== RNY1 (Ribonuclease T2-like), Saccharomyces cerevisiae ==

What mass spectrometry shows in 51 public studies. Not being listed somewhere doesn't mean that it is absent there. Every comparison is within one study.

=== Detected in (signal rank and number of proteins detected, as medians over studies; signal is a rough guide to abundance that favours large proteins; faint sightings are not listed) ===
• meiotic cells | rank 1100 of 2600 (1 study)
• colonies | rank 1400 of 2500 (1 study)
• cultured cells | rank 1800 of 3500 (37 studies, middle half 1200 to 2300)

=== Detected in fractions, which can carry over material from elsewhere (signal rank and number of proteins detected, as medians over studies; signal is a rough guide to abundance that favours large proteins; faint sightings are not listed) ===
• cultured cells, vacuoles | rank 120 of 1600 (4 studies, 59 to 510)
• cultured cells, vacuolar membrane | rank 480 of 2600 (1 study)

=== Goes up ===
• tunicamycin (4 h) vs untreated, in rpn4 deletion cells, in wild-type Saccharomyces cerevisiae cells grown in SCD medium: 4.9× (n=4)
• nitrogen limitation (C/N 50) vs carbon limitation, in Saccharomyces cerevisiae chemostat cultures at dilution rate 0.2 per hour: 1.7× (n=2)
• ups1Δ vs wild type, in Saccharomyces cerevisiae cells grown in synthetic complete glucose medium: 1.8× (n=4)
• 0.45 mM H2O2 (15 min) vs untreated, monosome fraction, in sucrose gradient fractions of formaldehyde-crosslinked cytoplasmic extracts from Saccharomyces cerevisiae BY4741 cells: 3.2× (n=4)
• 10 mM 3-AT (15 min) vs untreated, monosome fraction, in sucrose gradient fractions of formaldehyde-crosslinked cytoplasmic extracts from Saccharomyces cerevisiae BY4741 cells: 4.1× (n=4)
• 10 h vs 0 h in sporulation medium, in diploid SK1 budding yeast cells: 2.5× (n=3)
• heat stress (39 C) vs unstressed, in formaldehyde cross-linked total lysate (low-speed clarified) of Saccharomyces cerevisiae cells expressing Myc-tagged Tpk3: 1.9× (n=3)
• 2 h glycerol at 37°C vs glucose, wild type, in Saccharomyces cerevisiae BY4741 cells: 2.5× (n=4)
• 2 ug/ml tunicamycin (3 h) vs untreated, in whole-cell homogenate of Saccharomyces cerevisiae (strain SSY122) cells grown in SCD medium: quantified only in tunicamycin (n=3)
• prior heat shock vs no heat shock, 1 h glucose starvation, in haploid Saccharomyces cerevisiae cells grown in SCD medium: 2.8× (n=4)
• prior heat shock vs no heat shock, 20 h glucose starvation, in haploid Saccharomyces cerevisiae cells grown in SCD medium: 2.1× (n=4)
• prior heat shock vs no heat shock, 1 h glucose starvation with antimycin A, in haploid Saccharomyces cerevisiae cells grown in SCD medium: 1.6× (n=4)

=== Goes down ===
• glycerol-evolved clones vs parental strain, grown in the glycerol evolution medium, in diploid wine yeast Saccharomyces cerevisiae cultures grown in the glycerol evolution medium (glycerol, phenylalanine, threonine): 2.2× (n=3)
• Hsf1 depletion with Msn2/Msn4 deletion vs control strain, at 37 °C for 30 min, in Saccharomyces cerevisiae anchor-away strain cells: 6.4× (n=3)
• 2 h recovery vs YPE growth, wild type, in Saccharomyces cerevisiae cells: 2.1× (n=3)
• spe1 deletion vs wild type, both under 6 h nitrogen starvation, in Saccharomyces cerevisiae BY4741 yeast cells: 1.7× (n=4)
• atg13 deletion vs wild type, both under nitrogen starvation, in Saccharomyces cerevisiae W303-derived yeast cells: 1.7× (n=3)
• atg13 pho81 double deletion vs wild type, both under nitrogen starvation, in Saccharomyces cerevisiae W303-derived yeast cells: 1.7× (n=3)
• oleate vs glucose as carbon source, in whole cells of Saccharomyces cerevisiae strain BY4741: 1.5× (n=4)

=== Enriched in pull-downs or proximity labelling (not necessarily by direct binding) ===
• FLAG-tagged Jlp2 pull-down vs HA-tagged Jlp2 control, in anti-FLAG pull-downs from Saccharomyces cerevisiae cells: 72× (n=4)